# Mertk – Tyrosine-protein kinase Mer in Rattus norvegicus [P57097]

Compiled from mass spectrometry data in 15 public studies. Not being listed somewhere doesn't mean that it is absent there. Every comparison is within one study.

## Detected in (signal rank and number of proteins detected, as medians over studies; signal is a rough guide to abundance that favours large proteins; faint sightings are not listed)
- glomerulus [no. 1600 of 6200 (1 study)]
- urine [no. 1000 of 1900 (1 study)]
- hippocampus [no. 2600 of 8000 (3 studies, 2300 to 3500)]
- lateral septum [no. 1800 of 3800 (1 study)]
- spinal cord [no. 2700 of 4900 (3 studies, 1800 to 3300)]
- kidney tubules [no. 3200 of 5900 (1 study)]
- nucleus accumbens [no. 2900 of 4600 (1 study)]
- frontal cortex [no. 3300 of 5800 (2 studies, 2600 to 4000)]
- cerebellum molecular layer [no. 3400 of 5100 (1 study)]
- kidney [no. 4500 of 7600 (2 studies, 4300 to 4700)]
- neurointermediate lobe of pituitary [no. 4500 of 7000 (1 study)]

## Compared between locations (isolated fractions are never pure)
- Rattus norvegicus; tubules vs glomeruli, after ex vivo perifusion: 5.1-fold lower (n=3)